**Bos taurus CANX – Calnexin [A7Z066]**

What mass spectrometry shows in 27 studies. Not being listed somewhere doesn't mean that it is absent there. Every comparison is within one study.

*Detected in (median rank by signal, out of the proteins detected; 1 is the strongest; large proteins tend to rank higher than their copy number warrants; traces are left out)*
testis — no. 13 of 4400 (1 study)
cumulus cells — no. 54 of 2100 (1 study)
anterior pituitary — no. 87 of 3800 (1 study)
corpus luteum — no. 79 of 1700 (1 study)
4-6 cell embryo — no. 93 of 1600 (1 study)
blastocyst — no. 110 of 2200 (2 studies, 62 to 160)
embryo — no. 99 of 1700 (1 study)
8-12 cell embryo — no. 100 of 1600 (1 study)
arcuate nucleus — no. 180 of 4300 (1 study)
kidney — no. 240 of 5200 (1 study)
milk somatic cells — no. 130 of 1500 (1 study)
myoblasts — no. 240 of 4800 (1 study)
rumen epithelium — no. 220 of 3000 (1 study)
endometrial epithelial cells — no. 170 of 1700 (1 study)
MDBK cells (Bos taurus with Caprine alphaherpesvirus 1) — no. 240 of 3100 (1 study)
granulosa cells — no. 310 of 4100 (1 study)
oocytes — no. 140 of 700 (2 studies, 95 to 180)
MDBK cells — no. 370 of 3100 (1 study)
cerebral cortex — no. 240 of 1200 (1 study)
skeletal muscle — no. 520 of 940 (1 study)
submandibular gland — no. 1100 of 3100 (1 study)

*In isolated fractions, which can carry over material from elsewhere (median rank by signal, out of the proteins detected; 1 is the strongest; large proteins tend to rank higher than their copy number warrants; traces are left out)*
rod outer segments, membranes — no. 81 of 2900 (1 study)
lens cortex, insoluble fraction — no. 99 of 1200 (1 study)
liver, membranes — no. 110 of 1000 (1 study)
BL20 cells, extracellular vesicles (Bos taurus with Theileria annulata) — no. 130 of 810 (1 study)
uterine fluid, extracellular vesicles — no. 410 of 2100 (1 study)
heart, mitochondria — no. 550 of 3500 (1 study)
ovarian medulla, decellularized extracellular matrix — no. 550 of 2200 (1 study)

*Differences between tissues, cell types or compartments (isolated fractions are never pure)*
insoluble fraction of lens cortex fiber cells from bovine lenses | outer cortex region 1 vs outer cortex region 2 | 1.7× higher (n=4)
insoluble fraction of lens cortex fiber cells from bovine lenses | outer cortex region 2 vs inner cortex | 400× higher (n=4)